**Spata18 Mitochondria-eating protein, Mus musculus**

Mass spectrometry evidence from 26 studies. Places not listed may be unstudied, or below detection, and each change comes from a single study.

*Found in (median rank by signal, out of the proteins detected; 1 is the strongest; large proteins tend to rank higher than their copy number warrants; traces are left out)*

* sperm	rank 640 of 4200 (3 studies, 180 to 840)
* alveolar type 2 cells	rank 660 of 3700 (1 study)
* trachea	rank 710 of 1300 (1 study)
* forebrain	rank 2200 of 7600 (1 study)
* type II pneumocytes	rank 1000 of 1600 (1 study)
* astrocytes	rank 2200 of 6200 (1 study)
* testis	rank 1800 of 4400 (6 studies, 100 to 2700)
* lung	rank 2300 of 6300 (11 studies, middle half 1500 to 3300)
* brain endothelial cells	rank 4500 of 7200 (1 study)

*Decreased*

* lung tissue of mice; bleomycin vs saline, in Vcan heterozygous mice: 2.7x (n=3)
* testes of adult mice; Mov10l1 conditional knockout vs littermate control: 13x (n=5)